Danio rerio crnkl1 – Crooked neck-like protein 1

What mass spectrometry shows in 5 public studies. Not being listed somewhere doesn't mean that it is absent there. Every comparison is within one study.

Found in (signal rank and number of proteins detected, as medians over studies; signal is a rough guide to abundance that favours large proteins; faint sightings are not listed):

- PAC2 cells  no. 1800 of 6400 (1 study)
- embryo  no. 1600 of 3800 (1 study)
- sperm  no. 2600 of 4700 (1 study)
- liver  no. 3400 of 5200 (1 study)
- larval trunk  no. 4100 of 6800 (1 study)